**WDR70 (WD repeat-containing protein 70) in Homo sapiens [Q9NW82] (entries 1 to 272 of 545)**

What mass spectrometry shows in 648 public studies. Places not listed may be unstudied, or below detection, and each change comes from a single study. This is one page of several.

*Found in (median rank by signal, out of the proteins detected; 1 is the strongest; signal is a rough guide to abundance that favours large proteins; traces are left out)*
* cervical squamous cell carcinoma cells  no. 600 of 6300 (1 study)
* RC-K8 cells  no. 900 of 7800 (1 study)
* JJN-3 cells  no. 960 of 8400 (1 study)
* NALM-6 cells  no. 1100 of 8100 (1 study)
* HEK293A cells  no. 880 of 4400 (1 study)
* olfactory neuroepithelial cells  no. 770 of 2900 (1 study)
* embryoid bodies  no. 1200 of 7200 (1 study)
* HPAC cells  no. 1200 of 6100 (1 study)
* renal proximal tubular epithelial cells (Homo sapiens with BK polyomavirus)  no. 1300 of 7500 (1 study)
* renal proximal tubular epithelial cells  no. 1400 of 7500 (1 study)
* urothelial cells (Homo sapiens with BK polyomavirus)  no. 1400 of 7500 (1 study)
* urothelial cells  no. 1400 of 7500 (1 study)
* OCI-Ly1 cells  no. 1400 of 7900 (1 study)
* OVCAR-8 cells  no. 1300 of 6300 (2 studies, 870 to 1700)
* Merkel cell carcinoma xenograft tumor (Homo sapiens with Mus musculus)  no. 1700 of 11000 (1 study)
* prostate tumor orthograft (Homo sapiens with Mus musculus)  no. 960 of 3100 (1 study)
* 293T cells (Homo sapiens with Severe acute respiratory syndrome coronavirus 2)  no. 1500 of 7600 (1 study)
* 293T cells  no. 1600 of 7600 (1 study)
* QBI-293 cells  no. 1500 of 7000 (1 study)
* KURAMOCHI cells  no. 1300 of 5100 (1 study)
* LX-2 cells  no. 1600 of 7300 (2 studies, 1500 to 1700)
* SiHa cells (Homo sapiens with Human papillomavirus type 16)  no. 1200 of 3900 (1 study)
* giant cell tumor of bone cells  no. 1600 of 7000 (1 study)
* HL-60 cells  no. 1400 of 5500 (4 studies, 1200 to 2900)
* OVSAHO cells  no. 1400 of 5000 (1 study)
* NCI-H23 cells  no. 1500 of 6100 (2 studies, 1300 to 1800)
* MD55A3 cells  no. 1700 of 7700 (1 study)
* fibroblasts (Homo sapiens with Human betaherpesvirus 5)  no. 1600 of 6900 (1 study)
* NCI-H929 cells  no. 1900 of 8500 (1 study)
* HFFF-TERT fibroblasts (Homo sapiens with Human betaherpesvirus 5)  no. 1700 of 7000 (2 studies, 1500 to 1900)
* iPSC-derived neuronal cells  no. 1800 of 7600 (1 study)
* THP-1 macrophages (Homo sapiens with Vaccinia virus)  no. 1700 of 7200 (1 study)
* neural stem cells  no. 1900 of 8400 (2 studies, 1700 to 2200)
* AMO-1 cells  no. 1300 of 3900 (2 studies, 1100 to 1600)
* THP-1 cells (Homo sapiens with Semliki Forest virus)  no. 1500 of 4900 (1 study)
* GSC456 glioblastoma stem cells  no. 1800 of 7000 (1 study)
* 1BR3-hTERT cells  no. 1900 of 7400 (1 study)
* stem cell-derived cerebral organoids  no. 1600 of 5600 (1 study)
* T-ALL cells  no. 1500 of 4800 (2 studies, 1100 to 1900)
* osteosarcoma cells  no. 1900 of 7100 (1 study)
* Caco-2 cells  no. 1800 of 6800 (3 studies, 980 to 2300)
* H460 cells  no. 1800 of 6500 (1 study)
* Flp-In T-REx 293 cells  no. 2100 of 8300 (1 study)
* ES-2 cells  no. 1600 of 4800 (1 study)
* KBM-7 cells  no. 2000 of 7500 (1 study)
* iPSC-derived dopaminergic neurons  no. 2100 of 8800 (1 study)
* Flp-In 293 cells  no. 2000 of 7700 (1 study)
* TEX cells  no. 1900 of 6800 (1 study)
* LP-1 cells  no. 2100 of 8100 (1 study)
* MAST109 cells  no. 2200 of 8700 (1 study)
* HT-29 cells  no. 2200 of 8300 (4 studies, 970 to 4500)
* SNU-C5 cells (Homo sapiens with Escherichia coli)  no. 2300 of 9100 (1 study)
* fibroblasts (Homo sapiens with human cytomegalovirus)  no. 1900 of 6600 (1 study)
* Kasumi-1 cells  no. 1600 of 4500 (3 studies, 1500 to 2700)
* MIA PaCa-2 cells  no. 1900 of 6100 (9 studies, middle half 1700 to 2800)
* MOLT-4 cells  no. 1800 of 5600 (2 studies, 1500 to 2100)
* Huh7 cells (Homo sapiens with Severe acute respiratory syndrome coronavirus 2)  no. 1900 of 5900 (2 studies)
* KCNR cells  no. 2300 of 8700 (1 study)
* cultured breast cell line  no. 2100 of 6900 (1 study)
* Ishikawa cells  no. 2100 of 6800 (1 study)
* A-498 cells  no. 2200 of 7400 (1 study)
* SW620 cells  no. 2100 of 6700 (4 studies, 1400 to 2600)
* SNU-387 cells  no. 2000 of 6300 (2 studies, 700 to 3400)
* cancer cell lines  no. 2100 of 6900 (2 studies, 1800 to 2400)
* LS180 cells  no. 2700 of 11000 (1 study)
* bone marrow mesenchymal stem cells  no. 2100 of 7100 (1 study)
* intermediate monocytes  no. 1600 of 4100 (1 study)
* IGROV1 cells  no. 1800 of 5200 (1 study)
* MFM223 and MDA-MB-231 cells  no. 2100 of 6900 (1 study)
* NIH:OVCAR-3 cells  no. 1800 of 4900 (1 study)
* TIG-3 cells  no. 2100 of 6700 (1 study)
* H9 embryonic stem cells  no. 1700 of 4600 (1 study)
* SNU-423 cells  no. 2100 of 6600 (1 study)
* AC16 cells (Homo sapiens with Severe acute respiratory syndrome coronavirus 2)  no. 1700 of 4400 (1 study)
* SNU-C5 cells  no. 2300 of 8000 (1 study)
* D283 Med cells  no. 2600 of 9600 (1 study)
* Mast97 cells  no. 2500 of 8700 (1 study)
* HUVEC-CS cells  no. 2000 of 5900 (1 study)
* U-937 cells  no. 2100 of 6100 (4 studies, 1500 to 2700)
* HEK293 Flp-In cells  no. 2400 of 8400 (1 study)
* MCF7 and T47D cells  no. 2300 of 7400 (1 study)
* OPM-2 cells  no. 2400 of 8100 (1 study)
* HFFF2 cells (Homo sapiens with Human betaherpesvirus 5)  no. 2200 of 6800 (1 study)
* HT-1080 cells  no. 2400 of 8200 (3 studies, 1600 to 2500)
* neural progenitor cells  no. 2300 of 7300 (3 studies, 1700 to 2900)
* Ewing sarcoma xenograft tumors (Homo sapiens with Mus musculus)  no. 2000 of 5600 (1 study)
* bladder cancer cell lines  no. 1900 of 4900 (1 study)
* pancreatic cancer cells  no. 2300 of 7000 (2 studies, 2100 to 2500)
* hematopoietic stem cells  no. 1600 of 3500 (1 study)
* B-ALL cells  no. 1200 of 1800 (1 study)
* HEK293 cells  no. 2300 of 6800 (37 studies, middle half 1700 to 2800)
* 1321N1 cells  no. 2900 of 11000 (1 study)
* T24 cells  no. 2400 of 7700 (2 studies, 1700 to 3200)
* VL-17A cells  no. 2200 of 6100 (1 study)
* RPMI-8226 cells  no. 2200 of 6200 (2 studies, 1700 to 2600)
* lymphoma cell lines  no. 2700 of 9100 (1 study)
* CD34+ hematopoietic stem/progenitor cells  no. 2300 of 7000 (1 study)
* fibroblasts (Homo sapiens with Murine respirovirus)  no. 2400 of 7300 (1 study)
* THP-1 cells  no. 2100 of 5900 (12 studies, middle half 1500 to 2600)
* MelJuSo cells  no. 2300 of 6700 (1 study)
* iPSC-derived neural cells  no. 2600 of 8300 (1 study)
* KARPAS-45 cells  no. 1600 of 3400 (1 study)
* PLB-985 cells  no. 2200 of 5900 (1 study)
* SUM159PT cells  no. 2200 of 6000 (4 studies, 1700 to 3500)
* BT-474 cells  no. 2500 of 8000 (2 studies, 1800 to 3200)
* RKO cells  no. 2300 of 6500 (6 studies, 1200 to 3700)
* U2OS cells  no. 2300 of 6600 (13 studies, middle half 1700 to 2700)
* foreskin fibroblasts  no. 2400 of 7200 (1 study)
* dermal microvascular endothelial cells  no. 2300 of 6700 (2 studies, 1900 to 2800)
* mobilized peripheral blood CD34+ cells  no. 2600 of 8300 (1 study)
* HPB-ALL cells  no. 1600 of 3200 (1 study)
* T-REx-293 cells  no. 2400 of 7100 (2 studies, 1700 to 3200)
* P12-ICHIKAWA cells  no. 1700 of 3300 (1 study)
* LNCaP AI cells  no. 2400 of 6700 (1 study)
* CaOV3 cells  no. 2100 of 5000 (1 study)
* SK-OV-3 cells  no. 2000 of 4900 (1 study)
* HLE-B3 cells  no. 2000 of 4600 (1 study)
* HFFF-TERT fibroblasts  no. 2400 of 6900 (2 studies, 1600 to 3200)
* Jurkat cells  no. 2300 of 6500 (15 studies, middle half 1800 to 2500)
* NCI-H660 cells  no. 2800 of 9500 (1 study)
* HK-2 cells (Homo sapiens with Severe acute respiratory syndrome coronavirus 2)  no. 1900 of 4300 (1 study)
* LM3 cells  no. 2100 of 5300 (1 study)
* U1 cells (Homo sapiens with Human immunodeficiency virus 1)  no. 2400 of 6400 (1 study)
* DAOY cells  no. 2300 of 5900 (2 studies, 2000 to 2600)
* naive pluripotent stem cells  no. 1900 of 4300 (1 study)
* A375 cells  no. 2300 of 6200 (10 studies, middle half 2200 to 2800)
* PEER cells  no. 1700 of 3400 (1 study)
* DU145 cells  no. 2300 of 6200 (2 studies, 2200 to 2500)
* K029A cells  no. 2400 of 6600 (1 study)
* LM2 cells  no. 2600 of 7400 (1 study)
* head and neck squamous cell carcinoma tumor  no. 2900 of 9200 (1 study)
* ARPE-19 cells  no. 2700 of 8300 (1 study)
* HFFF-TERT fibroblasts (Homo sapiens with Vaccinia virus)  no. 2500 of 6900 (2 studies, 1600 to 3400)
* NCI-H1975 cells  no. 2700 of 7900 (1 study)
* DLD-1 cells  no. 2700 of 7800 (4 studies, 1300 to 3900)
* A673 cells  no. 2300 of 5900 (2 studies, 2300 to 2400)
* OCI-AML2 cells  no. 2200 of 5200 (2 studies, 1700 to 2700)
* EGI-1 cells  no. 2300 of 5800 (1 study)
* induced neurons  no. 2500 of 6700 (4 studies, 1500 to 4200)
* AML cells  no. 2300 of 5800 (4 studies, 2100 to 3400)
* PNT1A cells  no. 2200 of 5300 (1 study)
* ovarian clear cell carcinoma cells  no. 2400 of 6100 (1 study)
* medulloblastoma  no. 2700 of 7700 (2 studies, 2500 to 2900)
* embryonic stem cells  no. 2800 of 8100 (4 studies, 1700 to 3300)
* mesangial cells  no. 2500 of 6800 (1 study)
* OCI-AML3 cells  no. 2000 of 4300 (3 studies, 1700 to 2700)
* colorectal cancer organoids  no. 2400 of 6300 (2 studies, 2300 to 2600)
* induced pluripotent stem cells  no. 2700 of 7700 (15 studies, middle half 2200 to 3300)
* K562 cells  no. 2400 of 6100 (21 studies, middle half 1900 to 3000)
* lung adenocarcinoma cells  no. 2600 of 7100 (2 studies, 1200 to 4100)
* A549-ACE2 cells (Homo sapiens with Severe acute respiratory syndrome coronavirus 2)  no. 2400 of 5700 (2 studies, 1800 to 2900)
* OECM-1 cells  no. 2500 of 6700 (1 study)
* Hep3B2.1-7 cells  no. 2500 of 6600 (1 study)
* HFFF-TERT fibroblasts (Homo sapiens with human cytomegalovirus)  no. 2700 of 7300 (1 study)
* Calu-3 cells (Homo sapiens with Severe acute respiratory syndrome coronavirus 2)  no. 2700 of 7400 (4 studies, 2600 to 3800)
* MCF10A cells  no. 2700 of 7300 (4 studies, 2200 to 3500)
* leukemic stem/progenitor cells  no. 2800 of 7800 (1 study)
* NB4 cells  no. 2400 of 6000 (1 study)
* trophectoderm-like cells  no. 2900 of 8600 (1 study)
* NCI-H292 cells  no. 2400 of 6000 (1 study)
* SET-2 cells  no. 2400 of 5900 (1 study)
* SEM cells  no. 2900 of 8100 (1 study)
* AC16 cells  no. 2600 of 6500 (2 studies, 2400 to 2700)
* fibroblasts  no. 2700 of 7300 (3 studies, 2300 to 3300)
* mammary epithelial and breast cancer cell lines  no. 2100 of 4300 (1 study)
* A549-ACE2 cells  no. 2400 of 5700 (2 studies, 1800 to 3000)
* choroid plexus organoids  no. 2500 of 6300 (1 study)
* Caco-2 cells (Homo sapiens with Severe acute respiratory syndrome coronavirus 2)  no. 2300 of 5200 (3 studies, 2300 to 2800)
* AML blasts  no. 2400 of 5800 (2 studies, 1700 to 3200)
* LUHMES cells  no. 2200 of 4700 (2 studies, 2100 to 2300)
* skin tumor  no. 2600 of 6500 (1 study)
* MM.1S cells  no. 2500 of 5900 (7 studies, 1500 to 2800)
* HFFF2 cells  no. 2600 of 6700 (1 study)
* NCI-H2030 cells  no. 2600 of 6200 (1 study)
* medulloblastoma tumor  no. 3000 of 8300 (1 study)
* JHOC-5 cells  no. 2700 of 6900 (2 studies, 1700 to 3700)
* peripheral blood mononuclear cells  no. 2500 of 5900 (3 studies, 1700 to 3900)
* VCaP cells  no. 2600 of 6300 (2 studies, 2500 to 2600)
* SIG-M5 cells  no. 2500 of 5800 (1 study)
* UM-UC-3 cells  no. 2100 of 4100 (2 studies)
* BT40 cells  no. 2200 of 4600 (1 study)
* mesenchymal stem cells  no. 2700 of 6900 (2 studies, 2500 to 2900)
* UT-7 cells  no. 2500 of 5900 (1 study)
* HAP1 cells  no. 2800 of 7100 (9 studies, middle half 2100 to 3000)
* NB1 cells  no. 3000 of 8300 (2 studies, 2400 to 3600)
* pleura  no. 2500 of 5500 (1 study)
* iPSC-derived microglia  no. 2700 of 6700 (2 studies, 2300 to 3200)
* MV4-11 cells  no. 2600 of 6300 (6 studies, 2100 to 3000)
* SUP-T1 cells  no. 1800 of 3100 (1 study)
* PL-21 cells  no. 2500 of 5700 (1 study)
* CCRF-CEM cells  no. 2000 of 3600 (1 study)
* NCI-H1568 cells  no. 2800 of 7200 (1 study)
* iPSC-derived cardiac cells  no. 2800 of 6800 (1 study)
* T47D cells  no. 2600 of 5900 (3 studies, 2300 to 3500)
* MDA-MB-468 cells  no. 2700 of 6700 (3 studies, 2200 to 4000)
* SK-MEL-147 cells  no. 3000 of 8000 (1 study)
* NLF cells  no. 2000 of 3600 (1 study)
* glioma stem cells  no. 3100 of 8500 (2 studies, 1600 to 4600)
* iPSC-derived cardiomyocytes  no. 3100 of 8600 (2 studies, 2200 to 4000)
* osteoblasts  no. 2800 of 7100 (1 study)
* KM12C cells  no. 2800 of 6800 (1 study)
* HaCaT cells  no. 3100 of 8400 (3 studies, 2600 to 3400)
* EA.hy926 cells  no. 3000 of 7900 (2 studies, 2600 to 3500)
* Huh7 cells  no. 3000 of 7500 (8 studies, middle half 2000 to 3200)
* neural stem cell spheroids  no. 1800 of 2600 (1 study)
* Huh7 cells (Homo sapiens with SARS coronavirus)  no. 2800 of 6500 (1 study)
* RS4;11 cells  no. 2600 of 5800 (1 study)
* SK-N-SH cells (Homo sapiens with Severe acute respiratory syndrome coronavirus 2)  no. 2300 of 4600 (1 study)
* BT-549 cells  no. 2600 of 5900 (4 studies, 1900 to 3400)
* SK-MEL-28 cells  no. 3600 of 11000 (1 study)
* keratinocytes  no. 2300 of 4400 (2 studies, 1900 to 2700)
* EBC-1 cells  no. 2900 of 7100 (1 study)
* PSN1 cells  no. 3300 of 8900 (1 study)
* BxPC-3 cells  no. 2000 of 3400 (2 studies)
* EOL-1 cells  no. 2700 of 5900 (1 study)
* bone marrow plasma cells  no. 2700 of 5900 (1 study)
* neurons  no. 2600 of 5800 (1 study)
* cultured cancer cells  no. 3200 of 8300 (1 study)
* WaGa cells (Homo sapiens with Merkel cell polyomavirus)  no. 2200 of 4000 (1 study)
* OCI-AML5 cells  no. 2700 of 5900 (1 study)
* SH-SY5Y cells  no. 3100 of 7500 (11 studies, middle half 2500 to 3200)
* KYSE-270 cells  no. 3200 of 8300 (1 study)
* U251 cells  no. 2900 of 6600 (2 studies, 2000 to 3700)
* BT-20 cells  no. 3200 of 8100 (1 study)
* PANC-1 cells  no. 3000 of 7200 (4 studies, 2200 to 3600)
* iPSC-derived podocytes  no. 2100 of 3400 (1 study)
* LOUCY cells  no. 2200 of 3600 (1 study)
* H441 cells  no. 3200 of 7700 (2 studies, 3100 to 3200)
* iPSC-derived neurons  no. 3200 of 8100 (3 studies, 3200 to 4900)
* gastric cancer cell lines  no. 3100 of 7500 (1 study)
* RPTEC/TERT1 cells  no. 2300 of 4000 (1 study)
* A431 cells  no. 3200 of 8000 (2 studies, 3000 to 3400)
* MOLT-16 cells  no. 2100 of 3400 (1 study)
* SCaBER cells  no. 2700 of 5400 (1 study)
* MOLM-13 cells  no. 2800 of 5800 (3 studies, 1900 to 3300)
* prostate cancer cells  no. 3300 of 8400 (2 studies, 3000 to 3600)
* SW1463 cells  no. 3400 of 8600 (1 study)
* HEK293T cells  no. 2900 of 6300 (30 studies, middle half 2300 to 3100)
* JeKo-1 cells  no. 2700 of 5500 (1 study)
* spleen  no. 2100 of 3200 (1 study)
* monocytes  no. 2300 of 3900 (1 study)
* double-positive cells  no. 2800 of 5800 (1 study)
* CHME3 cells  no. 2200 of 3800 (1 study)
* tumor  no. 2900 of 6200 (1 study)
* HSB-2 cells  no. 2100 of 3300 (1 study)
* colon cancer cells  no. 2900 of 6100 (1 study)
* GAMG cells  no. 3100 of 7000 (2 studies, 2600 to 3500)
* imBMEP-A cells  no. 2200 of 3500 (1 study)
* SaOS-2 cells  no. 3100 of 7000 (1 study)
* ALL-SIL cells  no. 2100 of 3300 (1 study)
* A375R cells  no. 2800 of 5600 (1 study)
* LPS141 cells  no. 3000 of 6600 (1 study)
* HCT116 cells  no. 2900 of 6100 (22 studies, middle half 2300 to 3200)
* A549 cells  no. 3200 of 7200 (17 studies, middle half 2700 to 3500)
* BE(2)-C cells  no. 3200 of 7400 (1 study)
* memory T cells  no. 2800 of 5500 (1 study)
* low-grade serous ovarian carcinoma cell lines  no. 2800 of 5500 (1 study)
* ME-1 cells  no. 2900 of 5800 (1 study)
* skin fibroblasts  no. 3200 of 7300 (2 studies, 3200 to 3300)
* Huh7 cells (Homo sapiens with MERS coronavirus)  no. 3100 of 6900 (1 study)
* peripheral blood leukemia cells  no. 2800 of 5600 (3 studies, 2000 to 3400)
* hTERT RPE-1 cells  no. 3300 of 7800 (2 studies, 3300 to 3400)
* luminal progenitor cells  no. 2900 of 5800 (1 study)
* MDA-MB-231 cells  no. 3000 of 6200 (17 studies, middle half 2500 to 3300)
* melanoma  no. 3300 of 7400 (2 studies, 2600 to 4000)
* KG-1 cells  no. 3000 of 6000 (1 study)
* Ramos cells  no. 2800 of 5500 (4 studies, 2600 to 3300)
* SK-N-BE(2) cells  no. 3100 of 6600 (2 studies, 2900 to 3200)
* MCF-7 cells  no. 3300 of 7200 (15 studies, middle half 2800 to 3900)
* 2-cell embryo  no. 3000 of 6100 (1 study)
* AsPC-1 cells  no. 3200 of 6700 (1 study)
* colorectal adenoma  no. 2800 of 5200 (2 studies, 2700 to 2900)